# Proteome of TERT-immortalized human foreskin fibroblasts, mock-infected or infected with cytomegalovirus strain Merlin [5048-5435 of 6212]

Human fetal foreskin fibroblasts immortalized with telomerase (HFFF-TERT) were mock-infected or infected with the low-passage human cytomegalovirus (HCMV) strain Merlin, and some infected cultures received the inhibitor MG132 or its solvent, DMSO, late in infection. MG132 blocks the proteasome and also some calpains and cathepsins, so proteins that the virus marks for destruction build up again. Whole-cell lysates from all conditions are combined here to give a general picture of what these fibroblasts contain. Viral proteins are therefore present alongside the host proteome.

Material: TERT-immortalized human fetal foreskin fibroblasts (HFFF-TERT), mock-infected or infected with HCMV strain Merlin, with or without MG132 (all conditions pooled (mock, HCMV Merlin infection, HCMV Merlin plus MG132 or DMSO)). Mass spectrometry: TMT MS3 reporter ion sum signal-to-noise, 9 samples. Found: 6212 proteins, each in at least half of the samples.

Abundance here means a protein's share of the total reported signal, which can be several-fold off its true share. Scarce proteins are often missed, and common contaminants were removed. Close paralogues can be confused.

rank	gene	name	organism	amount (ppm)
5048	TFB1M	Dimethyladenosine transferase 1, mitochondrial	Homo sapiens	30
5049	RGS3	Regulator of G-protein signaling 3	Homo sapiens	30
5050	CORO2B	Coronin-2B	Homo sapiens	30
5051	RAB3IL1	Guanine nucleotide exchange factor for Rab-3A	Homo sapiens	30
5052	CHP1	Calcineurin B homologous protein 1	Homo sapiens	30
5053	CTDSPL2	CTD small phosphatase-like protein 2	Homo sapiens	30
5054	ACSL5	Long-chain-fatty-acid--CoA ligase 5	Homo sapiens	30
5055	ISG20	Interferon-stimulated gene 20 kDa protein	Homo sapiens	30
5056	GNA12	Guanine nucleotide-binding protein subunit alpha-12	Homo sapiens	30
5057	GCFC2	Intron Large complex component GCFC2	Homo sapiens	30
5058	TAB2	TGF-beta-activated kinase 1 and MAP3K7-binding protein 2	Homo sapiens	30
5059	GRAMD1A	Protein Aster-A	Homo sapiens	30
5060	RBM7	RNA-binding protein 7	Homo sapiens	30
5061	ATP9B	Probable phospholipid-transporting ATPase IIB	Homo sapiens	30
5062	TNFRSF10B	Tumor necrosis factor receptor superfamily member 10B	Homo sapiens	30
5063	IP6K1	Inositol hexakisphosphate kinase 1	Homo sapiens	30
5064	SETD1A	Histone-lysine N-methyltransferase SETD1A	Homo sapiens	30
5065	MED4	Mediator of RNA polymerase II transcription subunit 4	Homo sapiens	30
5066	SCP	Small capsomere-interacting protein	Human cytomegalovirus	30
5067	RBSN	Rabenosyn-5	Homo sapiens	30
5068	DPYSL4	Dihydropyrimidinase-related protein 4	Homo sapiens	30
5069	ZCCHC17	Zinc finger CCHC domain-containing protein 17	Homo sapiens	30
5070	RPS19BP1	Active regulator of SIRT1	Homo sapiens	30
5071	VIPAS39	Spermatogenesis-defective protein 39 homolog	Homo sapiens	30
5072	POMP	Proteasome maturation protein	Homo sapiens	30
5073	F2R	Proteinase-activated receptor 1	Homo sapiens	30
5074	ENPP2	Autotaxin	Homo sapiens	30
5075	KIAA1191	Putative monooxygenase p33MONOX	Homo sapiens	30
5076	SCIN	Scinderin	Homo sapiens	30
5077	MEGF6	Multiple epidermal growth factor-like domains protein 6	Homo sapiens	30
5078	SLC30A9	Proton-coupled zinc antiporter SLC30A9, mitochondrial	Homo sapiens	30
5079	GPRIN1	G protein-regulated inducer of neurite outgrowth 1	Homo sapiens	30
5080	ACTR6	Actin-related protein 6	Homo sapiens	30
5081	MRPL54	Large ribosomal subunit protein mL54	Homo sapiens	30
5082	ADARB1	Double-stranded RNA-specific editase 1	Homo sapiens	30
5083	FAM234A	Protein FAM234A	Homo sapiens	30
5084	DUSP1	Dual specificity protein phosphatase 1	Homo sapiens	30
5085	C2CD2	C2 domain-containing protein 2	Homo sapiens	30
5086	PIR	Pirin	Homo sapiens	30
5087	PVR	Poliovirus receptor	Homo sapiens	30
5088	EIF1AD	Probable RNA-binding protein EIF1AD	Homo sapiens	30
5089	MEAF6	Chromatin modification-related protein MEAF6	Homo sapiens	30
5090	FNBP1L	Formin-binding protein 1-like	Homo sapiens	30
5091	MTG1	Mitochondrial ribosome-associated GTPase 1	Homo sapiens	30
5092	LZTR1	Leucine-zipper-like transcriptional regulator 1	Homo sapiens	30
5093	RBM15B	Putative RNA-binding protein 15B	Homo sapiens	30
5094	METTL2A	tRNA N(3)-cytidine methyltransferase METTL2A	Homo sapiens	30
5095	EP300	Histone acetyltransferase p300	Homo sapiens	30
5096	DMAC2L	ATP synthase subunit s, mitochondrial	Homo sapiens	30
5097	NAB1	NGFI-A-binding protein 1	Homo sapiens	30
5098	UBE2H	Ubiquitin-conjugating enzyme E2 H	Homo sapiens	30
5099	PCDHGA10	Protocadherin gamma-A10	Homo sapiens	30
5100	UNK	RING finger protein unkempt homolog	Homo sapiens	30
5101	PRKACA	cAMP-dependent protein kinase catalytic subunit alpha	Homo sapiens	29
5102	MMGT1	ER membrane protein complex subunit 5	Homo sapiens	29
5103	HYCC1	Hyccin	Homo sapiens	29
5104	NAA40	N-alpha-acetyltransferase 40	Homo sapiens	29
5105	UBXN6	UBX domain-containing protein 6	Homo sapiens	29
5106	SOS1	Son of sevenless homolog 1	Homo sapiens	29
5107	RILPL1	RILP-like protein 1	Homo sapiens	29
5108	EZH1	Histone-lysine N-methyltransferase EZH1	Homo sapiens	29
5109	BAZ2A	Bromodomain adjacent to zinc finger domain protein 2A	Homo sapiens	29
5110	DIP2A	Disco-interacting protein 2 homolog A	Homo sapiens	29
5111	DCUN1D4	DCN1-like protein 4	Homo sapiens	29
5112	JPT1	Jupiter microtubule associated homolog 1	Homo sapiens	29
5113	PCGF5	Polycomb group RING finger protein 5	Homo sapiens	29
5114	COASY	Bifunctional coenzyme A synthase	Homo sapiens	29
5115	BOD1	Biorientation of chromosomes in cell division protein 1	Homo sapiens	29
5116	GZF1	GDNF-inducible zinc finger protein 1	Homo sapiens	29
5117	POLR3B	DNA-directed RNA polymerase III subunit RPC2	Homo sapiens	29
5118	RILPL2	RILP-like protein 2	Homo sapiens	29
5119	TBC1D22A	TBC1 domain family member 22A	Homo sapiens	29
5120	TSPAN9	Tetraspanin-9	Homo sapiens	29
5121	ARL2	ADP-ribosylation factor-like protein 2	Homo sapiens	29
5122	KAT6A	Histone acetyltransferase KAT6A	Homo sapiens	29
5123	TNFAIP8	Tumor necrosis factor alpha-induced protein 8	Homo sapiens	29
5124	MRPL18	Large ribosomal subunit protein uL18m	Homo sapiens	29
5125	PIK3R2	Phosphatidylinositol 3-kinase regulatory subunit beta	Homo sapiens	29
5126	ANAPC4	Anaphase-promoting complex subunit 4	Homo sapiens	29
5127	MED8	Mediator of RNA polymerase II transcription subunit 8	Homo sapiens	29
5128	DNAH10	Dynein axonemal heavy chain 10	Homo sapiens	29
5129	TTL	Tubulin--tyrosine ligase	Homo sapiens	29
5130	NR2C2AP	Nuclear receptor 2C2-associated protein	Homo sapiens	29
5131	TMED3	Transmembrane emp24 domain-containing protein 3	Homo sapiens	29
5132	AKAP10	A-kinase anchor protein 10, mitochondrial	Homo sapiens	29
5133	MICU2	Calcium uptake protein 2, mitochondrial	Homo sapiens	29
5134	YJU2B	Probable splicing factor YJU2B	Homo sapiens	29
5135	SC5D	Lathosterol oxidase	Homo sapiens	29
5136	ABL1	Tyrosine-protein kinase ABL1	Homo sapiens	29
5137	TMEM97	Sigma intracellular receptor 2	Homo sapiens	29
5138	GSPT2	Eukaryotic peptide chain release factor GTP-binding subunit ERF3B	Homo sapiens	29
5139	GIGYF1	GRB10-interacting GYF protein 1	Homo sapiens	29
5140	ZYG11B	Protein zyg-11 homolog B	Homo sapiens	29
5141	SLC25A16	Solute carrier family 25 member 16	Homo sapiens	29
5142	GSK3B	Glycogen synthase kinase-3 beta	Homo sapiens	29
5143	HSPB8	Heat shock protein beta-8	Homo sapiens	29
5144	TOE1	Target of EGR1 protein 1	Homo sapiens	29
5145	HACL1	2-hydroxyacyl-CoA lyase 1	Homo sapiens	29
5146	MED13	Mediator of RNA polymerase II transcription subunit 13	Homo sapiens	29
5147	MGME1	Mitochondrial genome maintenance exonuclease 1	Homo sapiens	29
5148	AAR2	Protein AAR2 homolog	Homo sapiens	29
5149	SHQ1	Protein SHQ1 homolog	Homo sapiens	29
5150	NAA20	N-alpha-acetyltransferase 20	Homo sapiens	29
5151	UBN1	Ubinuclein-1	Homo sapiens	29
5152	ETS1	Protein C-ets-1	Homo sapiens	28
5153	ABHD4	(Lyso)-N-acylphosphatidylethanolamine lipase	Homo sapiens	28
5154	DCAF16	DDB1- and CUL4-associated factor 16	Homo sapiens	28
5155	RBM45	RNA-binding protein 45	Homo sapiens	28
5156	NDUFAB1	Acyl carrier protein, mitochondrial	Homo sapiens	28
5157	SPPL2A	Signal peptide peptidase-like 2A	Homo sapiens	28
5158	DDX28	Probable ATP-dependent RNA helicase DDX28	Homo sapiens	28
5159	DPCD	Protein DPCD	Homo sapiens	28
5160	ZFX	Zinc finger X-chromosomal protein	Homo sapiens	28
5161	ATP11A	Phospholipid-transporting ATPase IH	Homo sapiens	28
5162	MAGT1	Dolichyl-diphosphooligosaccharide--protein glycosyltransferase subunit MAGT1	Homo sapiens	28
5163	ERO1B	ERO1-like protein beta	Homo sapiens	28
5164	DCTPP1	dCTP pyrophosphatase 1	Homo sapiens	28
5165	SELENOS	Selenoprotein S	Homo sapiens	28
5166	TIMP2	Metalloproteinase inhibitor 2	Homo sapiens	28
5167	UL132	Envelope glycoprotein UL132	Human cytomegalovirus	28
5168	DPYD	Dihydropyrimidine dehydrogenase [NADP(+)]	Homo sapiens	28
5169	FAM76B	Protein FAM76B	Homo sapiens	28
5170	SMG9	Nonsense-mediated mRNA decay factor SMG9	Homo sapiens	28
5171	SPCS1	Signal peptidase complex subunit 1	Homo sapiens	28
5172	CIAO2B	Cytosolic iron-sulfur assembly component 2B	Homo sapiens	28
5173	IFRD1	Interferon-related developmental regulator 1	Homo sapiens	28
5174	PRKAG2	5'-AMP-activated protein kinase subunit gamma-2	Homo sapiens	28
5175	AIFM2	Ferroptosis suppressor protein 1	Homo sapiens	28
5176	BIRC2	Baculoviral IAP repeat-containing protein 2	Homo sapiens	28
5177	SIRT2	NAD-dependent protein deacetylase sirtuin-2	Homo sapiens	28
5178	ABCB6	ATP-binding cassette sub-family B member 6	Homo sapiens	28
5179	VAMP4	Vesicle-associated membrane protein 4	Homo sapiens	28
5180	RBKS	Ribokinase	Homo sapiens	28
5181	ANKRD50	Ankyrin repeat domain-containing protein 50	Homo sapiens	28
5182	PDSS2	All trans-polyprenyl-diphosphate synthase PDSS2	Homo sapiens	28
5183	OPLAH	5-oxoprolinase	Homo sapiens	28
5184	ALAS1	5-aminolevulinate synthase, non-specific, mitochondrial	Homo sapiens	28
5185	TUT1	Speckle targeted PIP5K1A-regulated poly(A) polymerase	Homo sapiens	28
5186	URB1	Nucleolar pre-ribosomal-associated protein 1	Homo sapiens	28
5187	TUBB4A	Tubulin beta-4A chain	Homo sapiens	28
5188	CDK17	Cyclin-dependent kinase 17	Homo sapiens	28
5189	HYPK	Huntingtin-interacting protein K	Homo sapiens	28
5190	UBE2D3	Ubiquitin-conjugating enzyme E2 D3	Homo sapiens	28
5191	COQ9	Ubiquinone biosynthesis protein COQ9, mitochondrial	Homo sapiens	28
5192	ADAMTS2	A disintegrin and metalloproteinase with thrombospondin motifs 2	Homo sapiens	28
5193	DOK1	Docking protein 1	Homo sapiens	28
5194	GINS4	DNA replication complex GINS protein SLD5	Homo sapiens	28
5195	CEP135	Centrosomal protein of 135 kDa	Homo sapiens	28
5196	ANKZF1	tRNA endonuclease ANKZF1	Homo sapiens	28
5197	PRPSAP2	Phosphoribosyl pyrophosphate synthase-associated protein 2	Homo sapiens	28
5198	TGFB2	Transforming growth factor beta-2 proprotein	Homo sapiens	28
5199	PHLDA2	Pleckstrin homology-like domain family A member 2	Homo sapiens	28
5200	TUSC3	Dolichyl-diphosphooligosaccharide--protein glycosyltransferase subunit TUSC3	Homo sapiens	28
5201	KBTBD2	Kelch repeat and BTB domain-containing protein 2	Homo sapiens	28
5202	DDIT4	DNA damage-inducible transcript 4 protein	Homo sapiens	28
5203	ANKRD26	Ankyrin repeat domain-containing protein 26	Homo sapiens	28
5204	THEM6	Protein THEM6	Homo sapiens	27
5205	KEAP1	Kelch-like ECH-associated protein 1	Homo sapiens	27
5206	PIAS1	E3 SUMO-protein ligase PIAS1	Homo sapiens	27
5207	FDX1	Adrenodoxin, mitochondrial	Homo sapiens	27
5208	NDEL1	Nuclear distribution protein nudE-like 1	Homo sapiens	27
5209	CENPB	Major centromere autoantigen B	Homo sapiens	27
5210	RNF216	E3 ubiquitin-protein ligase RNF216	Homo sapiens	27
5211	CARD19	Caspase recruitment domain-containing protein 19	Homo sapiens	27
5212	TRIM13	E3 ubiquitin-protein ligase TRIM13	Homo sapiens	27
5213	FOXP4	Forkhead box protein P4	Homo sapiens	27
5214	THAP11	THAP domain-containing protein 11	Homo sapiens	27
5215	MTFR1L	Mitochondrial fission regulator 1-like	Homo sapiens	27
5216	EXT1	Exostosin-1	Homo sapiens	27
5217	TULP3	Tubby-related protein 3	Homo sapiens	27
5218	LSM14B	Protein LSM14 homolog B	Homo sapiens	27
5219	RAB43	Ras-related protein Rab-43	Homo sapiens	27
5220	SCAMP2	Secretory carrier-associated membrane protein 2	Homo sapiens	27
5221	CHD5	Chromodomain-helicase-DNA-binding protein 5	Homo sapiens	27
5222	CACUL1	CDK2-associated and cullin domain-containing protein 1	Homo sapiens	27
5223	OTUD6B	Deubiquitinase OTUD6B	Homo sapiens	27
5224	MLXIP	MLX-interacting protein	Homo sapiens	27
5225	NCKIPSD	NCK-interacting protein with SH3 domain	Homo sapiens	27
5226	SDHC	Succinate dehydrogenase cytochrome b560 subunit, mitochondrial	Homo sapiens	27
5227	RAPGEF2	Rap guanine nucleotide exchange factor 2	Homo sapiens	27
5228	SCARA3	Scavenger receptor class A member 3	Homo sapiens	27
5229	SNIP1	Smad nuclear-interacting protein 1	Homo sapiens	27
5230	GET4	Golgi to ER traffic protein 4 homolog	Homo sapiens	27
5231	C9orf78	Splicing factor C9orf78	Homo sapiens	27
5232	CAMKK2	Calcium/calmodulin-dependent protein kinase kinase 2	Homo sapiens	27
5233	SUPT20H	Transcription factor SPT20 homolog	Homo sapiens	27
5234	CHPF	Chondroitin sulfate synthase 2	Homo sapiens	27
5235	RNASEL	2-5A-dependent ribonuclease	Homo sapiens	27
5236	DMD	Dystrophin	Homo sapiens	27
5237	PCBD2	Pterin-4-alpha-carbinolamine dehydratase 2	Homo sapiens	27
5238	UL87	Uncharacterized protein UL87	Human cytomegalovirus	27
5239	COA4	Cytochrome c oxidase assembly factor 4 homolog, mitochondrial	Homo sapiens	27
5240	RPS6KC1	Ribosomal protein S6 kinase delta-1	Homo sapiens	27
5241	FBXO9	F-box only protein 9	Homo sapiens	27
5242	UL88	Protein UL88	Human cytomegalovirus	27
5243	RNF149	E3 ubiquitin-protein ligase RNF149	Homo sapiens	27
5244	UL17	Protein UL17	Human cytomegalovirus	27
5245	PBX2	Pre-B-cell leukemia transcription factor 2	Homo sapiens	27
5246	POLG2	DNA polymerase subunit gamma-2	Homo sapiens	27
5247	IRS1	Insulin receptor substrate 1	Homo sapiens	27
5248	PNISR	Arginine/serine-rich protein PNISR	Homo sapiens	27
5249	VPS52	Vacuolar protein sorting-associated protein 52 homolog	Homo sapiens	27
5250	ABHD11	sn-1-specific diacylglycerol lipase ABHD11	Homo sapiens	27
5251	WDSUB1	WD repeat, SAM and U-box domain-containing protein 1	Homo sapiens	27
5252	SLC7A1	High affinity cationic amino acid transporter 1	Homo sapiens	27
5253	TNFAIP3	Tumor necrosis factor alpha-induced protein 3	Homo sapiens	27
5254	PIP4P2	Type 2 phosphatidylinositol 4,5-bisphosphate 4-phosphatase	Homo sapiens	27
5255	CCNDBP1	Cyclin-D1-binding protein 1	Homo sapiens	27
5256	ATG101	Autophagy-related protein 101	Homo sapiens	27
5257	DAAM1	Disheveled-associated activator of morphogenesis 1	Homo sapiens	27
5258	COX20	Cytochrome c oxidase assembly protein COX20, mitochondrial	Homo sapiens	27
5259	CAMK1	Calcium/calmodulin-dependent protein kinase type 1	Homo sapiens	26
5260	NUDCD2	NudC domain-containing protein 2	Homo sapiens	26
5261	TAF8	Transcription initiation factor TFIID subunit 8	Homo sapiens	26
5262	ARHGEF28	Rho guanine nucleotide exchange factor 28	Homo sapiens	26
5263	SNTA1	Alpha-1-syntrophin	Homo sapiens	26
5264	MAFF	Transcription factor MafF	Homo sapiens	26
5265	TLK1	Serine/threonine-protein kinase tousled-like 1	Homo sapiens	26
5266	UBIAD1	UbiA prenyltransferase domain-containing protein 1	Homo sapiens	26
5267	POM121C	Nuclear envelope pore membrane protein POM 121C	Homo sapiens	26
5268	DOHH	Deoxyhypusine hydroxylase	Homo sapiens	26
5269	CEP192	Centrosomal protein of 192 kDa	Homo sapiens	26
5270	ALG8	Dolichyl pyrophosphate Glc1Man9GlcNAc2 alpha-1,3-glucosyltransferase	Homo sapiens	26
5271	GMEB2	Glucocorticoid modulatory element-binding protein 2	Homo sapiens	26
5272	AHR	Aryl hydrocarbon receptor	Homo sapiens	26
5273	SDSL	Serine dehydratase-like	Homo sapiens	26
5274	SSH3	Protein phosphatase Slingshot homolog 3	Homo sapiens	26
5275	NCOA3	Nuclear receptor coactivator 3	Homo sapiens	26
5276	ING2	Inhibitor of growth protein 2	Homo sapiens	26
5277	ANKH	Mineralization regulator ANKH	Homo sapiens	26
5278	IFT70A	Intraflagellar transport protein 70A	Homo sapiens	26
5279	CYBA	Cytochrome b-245 light chain	Homo sapiens	26
5280	EAF1	ELL-associated factor 1	Homo sapiens	26
5281	CROT	Peroxisomal carnitine O-octanoyltransferase	Homo sapiens	26
5282	CNOT7	CCR4-NOT transcription complex subunit 7	Homo sapiens	26
5283	ZNF593	Zinc finger protein 593	Homo sapiens	26
5284	GAS6	Growth arrest-specific protein 6	Homo sapiens	26
5285	NFKBIA	NF-kappa-B inhibitor alpha	Homo sapiens	26
5286	CDCP1	CUB domain-containing protein 1	Homo sapiens	26
5287	MCRS1	Microspherule protein 1	Homo sapiens	26
5288	EIF2AK1	Eukaryotic translation initiation factor 2-alpha kinase 1	Homo sapiens	26
5289	TACC3	Transforming acidic coiled-coil-containing protein 3	Homo sapiens	26
5290	IGF2	Insulin-like growth factor 2	Homo sapiens	26
5291	MADD	MAP kinase-activating death domain protein	Homo sapiens	26
5292	BNC2	Zinc finger protein basonuclin-2	Homo sapiens	26
5293	DOCK3	Dedicator of cytokinesis protein 3	Homo sapiens	26
5294	SBF2	Myotubularin-related protein 13	Homo sapiens	26
5295	IRS2	Insulin receptor substrate 2	Homo sapiens	26
5296	TENT4B	Terminal nucleotidyltransferase 4B	Homo sapiens	26
5297	ITFG1	T-cell immunomodulatory protein	Homo sapiens	26
5298	RBL1	Retinoblastoma-like protein 1	Homo sapiens	26
5299	ARFRP1	ADP-ribosylation factor-related protein 1	Homo sapiens	26
5300	ZNF629	Zinc finger protein 629	Homo sapiens	26
5301	CEP83	Centrosomal protein of 83 kDa	Homo sapiens	26
5302	SYF2	Pre-mRNA-splicing factor SYF2	Homo sapiens	26
5303	LATS1	Serine/threonine-protein kinase LATS1	Homo sapiens	26
5304	MRI1	Methylthioribose-1-phosphate isomerase	Homo sapiens	26
5305	LRRC14	Leucine-rich repeat-containing protein 14	Homo sapiens	26
5306	AKT3	RAC-gamma serine/threonine-protein kinase	Homo sapiens	26
5307	TYMP	Thymidine phosphorylase	Homo sapiens	26
5308	RBX1	E3 ubiquitin-protein ligase RBX1	Homo sapiens	26
5309	GINS2	DNA replication complex GINS protein PSF2	Homo sapiens	25
5310	APBA1	Amyloid-beta A4 precursor protein-binding family A member 1	Homo sapiens	25
5311	UNC93B1	Protein unc-93 homolog B1	Homo sapiens	25
5312	PDK2	[Pyruvate dehydrogenase (acetyl-transferring)] kinase isozyme 2, mitochondrial	Homo sapiens	25
5313	FOXC1	Forkhead box protein C1	Homo sapiens	25
5314	CETN3	Centrin-3	Homo sapiens	25
5315	PMS2	Mismatch repair endonuclease PMS2	Homo sapiens	25
5316	CNOT8	CCR4-NOT transcription complex subunit 8	Homo sapiens	25
5317	WDR7	WD repeat-containing protein 7	Homo sapiens	25
5318	DOCK9	Dedicator of cytokinesis protein 9	Homo sapiens	25
5319	SHOC2	Leucine-rich repeat protein SHOC-2	Homo sapiens	25
5320	CEP63	Centrosomal protein of 63 kDa	Homo sapiens	25
5321	ASF1A	Histone chaperone ASF1A	Homo sapiens	25
5322	TYW1	S-adenosyl-L-methionine-dependent tRNA 4-demethylwyosine synthase TYW1	Homo sapiens	25
5323	KAT5	Histone acetyltransferase KAT5	Homo sapiens	25
5324	HIF1A	Hypoxia-inducible factor 1-alpha	Homo sapiens	25
5325	DTWD1	tRNA-uridine aminocarboxypropyltransferase 1	Homo sapiens	25
5326	RHBDF1	Inactive rhomboid protein 1	Homo sapiens	25
5327	POP7	Ribonuclease P protein subunit p20	Homo sapiens	25
5328	ASB3	Ankyrin repeat and SOCS box protein 3	Homo sapiens	25
5329	ZNF384	Zinc finger protein 384	Homo sapiens	25
5330	BUD23	18S rRNA (guanine-N(7))-methyltransferase	Homo sapiens	25
5331	MRPS15	Small ribosomal subunit protein uS15m	Homo sapiens	25
5332	B4GALT1	Beta-1,4-galactosyltransferase 1	Homo sapiens	25
5333	COMMD1	COMM domain-containing protein 1	Homo sapiens	25
5334	ZNF623	Zinc finger protein 623	Homo sapiens	25
5335	BCL9	B-cell CLL/lymphoma 9 protein	Homo sapiens	25
5336	CHAF1B	Chromatin assembly factor 1 subunit B	Homo sapiens	25
5337	SPAG1	Sperm-associated antigen 1	Homo sapiens	25
5338	GON4L	GON-4-like protein	Homo sapiens	25
5339	BLOC1S6	Biogenesis of lysosome-related organelles complex 1 subunit 6	Homo sapiens	25
5340	TNRC6C	Trinucleotide repeat-containing gene 6C protein	Homo sapiens	25
5341	SMAD1	Mothers against decapentaplegic homolog 1	Homo sapiens	25
5342	MRPL55	Large ribosomal subunit protein mL55	Homo sapiens	25
5343	INPP5B	Type II inositol 1,4,5-trisphosphate 5-phosphatase	Homo sapiens	25
5344	TBC1D10B	TBC1 domain family member 10B	Homo sapiens	25
5345	INTS2	Integrator complex subunit 2	Homo sapiens	25
5346	ALG9	Alpha-1,2-mannosyltransferase ALG9	Homo sapiens	25
5347	SARAF	Store-operated calcium entry-associated regulatory factor	Homo sapiens	25
5348	QSOX2	Sulfhydryl oxidase 2	Homo sapiens	25
5349	VPS13B	Intermembrane lipid transfer protein VPS13B	Homo sapiens	25
5350	OAS2	2'-5'-oligoadenylate synthase 2	Homo sapiens	25
5351	SRXN1	Sulfiredoxin-1	Homo sapiens	25
5352	CST3	Cystatin-C	Homo sapiens	25
5353	GGNBP2	Gametogenetin-binding protein 2	Homo sapiens	25
5354	MRPS12	Small ribosomal subunit protein uS12m	Homo sapiens	25
5355	RAB33A	Ras-related protein Rab-33A	Homo sapiens	24
5356	RIPK2	Receptor-interacting serine/threonine-protein kinase 2	Homo sapiens	24
5357	NANP	N-acylneuraminate-9-phosphatase	Homo sapiens	24
5358	HMGXB4	HMG domain-containing protein 4	Homo sapiens	24
5359	MKRN1	E3 ubiquitin-protein ligase makorin-1	Homo sapiens	24
5360	TRMT61B	tRNA (adenine(58)-N(1))-methyltransferase, mitochondrial	Homo sapiens	24
5361	WDR13	WD repeat-containing protein 13	Homo sapiens	24
5362	GUF1	Translation factor GUF1, mitochondrial	Homo sapiens	24
5363	BUD13	BUD13 homolog	Homo sapiens	24
5364	NBEAL1	Neurobeachin-like protein 1	Homo sapiens	24
5365	CMSS1	Protein CMSS1	Homo sapiens	24
5366	RASSF8	Ras association domain-containing protein 8	Homo sapiens	24
5367	ETNK1	Ethanolamine kinase 1	Homo sapiens	24
5368	TIMMDC1	Complex I assembly factor TIMMDC1, mitochondrial	Homo sapiens	24
5369	PTPRA	Receptor-type tyrosine-protein phosphatase alpha	Homo sapiens	24
5370	TOMM7	Mitochondrial import receptor subunit TOM7 homolog	Homo sapiens	24
5371	SESN2	Sestrin-2	Homo sapiens	24
5372	STRBP	Spermatid perinuclear RNA-binding protein	Homo sapiens	24
5373	ZNF280C	Zinc finger protein 280C	Homo sapiens	24
5374	RALGAPA1	Ral GTPase-activating protein subunit alpha-1	Homo sapiens	24
5375	FERRY3	Ferry endosomal RAB5 effector complex subunit 3	Homo sapiens	24
5376	RAB27B	Ras-related protein Rab-27B	Homo sapiens	24
5377	PHYH	Phytanoyl-CoA dioxygenase, peroxisomal	Homo sapiens	24
5378	COL4A1	Collagen alpha-1(IV) chain	Homo sapiens	24
5379	NUDCD3	NudC domain-containing protein 3	Homo sapiens	24
5380	NFE2L2	Nuclear factor erythroid 2-related factor 2	Homo sapiens	24
5381	BTG3	Protein BTG3	Homo sapiens	24
5382	ARPP19	cAMP-regulated phosphoprotein 19	Homo sapiens	24
5383	NIN	Ninein	Homo sapiens	24
5384	L3HYPDH	Trans-3-hydroxy-L-proline dehydratase	Homo sapiens	24
5385	NDFIP1	NEDD4 family-interacting protein 1	Homo sapiens	24
5386	PEF1	Peflin	Homo sapiens	24
5387	STEAP3	Metalloreductase STEAP3	Homo sapiens	24
5388	WWC2	Protein WWC2	Homo sapiens	24
5389	PRR14L	Protein PRR14L	Homo sapiens	24
5390	PARP12	Protein mono-ADP-ribosyltransferase PARP12	Homo sapiens	24
5391	HAUS5	HAUS augmin-like complex subunit 5	Homo sapiens	24
5392	NKIRAS2	NF-kappa-B inhibitor-interacting Ras-like protein 2	Homo sapiens	24
5393	RAF1	RAF proto-oncogene serine/threonine-protein kinase	Homo sapiens	24
5394	REST	RE1-silencing transcription factor	Homo sapiens	24
5395	RBIS	Ribosomal biogenesis factor	Homo sapiens	24
5396	COA6	Cytochrome c oxidase assembly factor 6 homolog	Homo sapiens	24
5397	ZNF836	Zinc finger protein 836	Homo sapiens	24
5398	SCAMP3	Secretory carrier-associated membrane protein 3	Homo sapiens	24
5399	SH3RF1	E3 ubiquitin-protein ligase SH3RF1	Homo sapiens	24
5400	CDC6	Cell division control protein 6 homolog	Homo sapiens	24
5401	NOL7	U3 small nucleolar RNA-associated protein NOL7	Homo sapiens	24
5402	MLX	Max-like protein X	Homo sapiens	24
5403	UL38	Apoptosis inhibitor UL38	Human cytomegalovirus	24
5404	TRNAU1AP	tRNA selenocysteine 1-associated protein 1	Homo sapiens	24
5405	MED28	Mediator of RNA polymerase II transcription subunit 28	Homo sapiens	24
5406	PAG1	Phosphoprotein associated with glycosphingolipid-enriched microdomains 1	Homo sapiens	24
5407	VANGL1	Vang-like protein 1	Homo sapiens	24
5408	CENPU	Centromere protein U	Homo sapiens	24
5409	EED	Polycomb protein EED	Homo sapiens	24
5410	BAZ2B	Bromodomain adjacent to zinc finger domain protein 2B	Homo sapiens	23
5411	OSTC	Oligosaccharyltransferase complex subunit OSTC	Homo sapiens	23
5412	MRPL43	Large ribosomal subunit protein mL43	Homo sapiens	23
5413	MTRR	Methionine synthase reductase	Homo sapiens	23
5414	SNF8	Vacuolar-sorting protein SNF8	Homo sapiens	23
5415	RELB	Transcription factor RelB	Homo sapiens	23
5416	EID1	EP300-interacting inhibitor of differentiation 1	Homo sapiens	23
5417	SELENON	Selenoprotein N	Homo sapiens	23
5418	PDK1	[Pyruvate dehydrogenase (acetyl-transferring)] kinase isozyme 1, mitochondrial	Homo sapiens	23
5419	CDC26	Anaphase-promoting complex subunit CDC26	Homo sapiens	23
5420	POLE	DNA polymerase epsilon catalytic subunit A	Homo sapiens	23
5421	PLEKHB2	Pleckstrin homology domain-containing family B member 2	Homo sapiens	23
5422	SPOUT1	28S rRNA (uridine-N(3))-methyltransferase	Homo sapiens	23
5423	STARD4	StAR-related lipid transfer protein 4	Homo sapiens	23
5424	C2orf49	Ashwin	Homo sapiens	23
5425	GMIP	GEM-interacting protein	Homo sapiens	23
5426	MTHFS	5-formyltetrahydrofolate cyclo-ligase	Homo sapiens	23
5427	SH3BGRL3	SH3 domain-binding glutamic acid-rich-like protein 3	Homo sapiens	23
5428	HLCS	Biotin--protein ligase	Homo sapiens	23
5429	NISCH	Nischarin	Homo sapiens	23
5430	RAB9A	Ras-related protein Rab-9A	Homo sapiens	23
5431	WEE1	Wee1-like protein kinase	Homo sapiens	23
5432	USP40	Ubiquitin carboxyl-terminal hydrolase 40	Homo sapiens	23
5433	UBE2C	Ubiquitin-conjugating enzyme E2 C	Homo sapiens	23
5434	AMPD3	AMP deaminase 3	Homo sapiens	23
5435	SCRN2	Secernin-2	Homo sapiens	23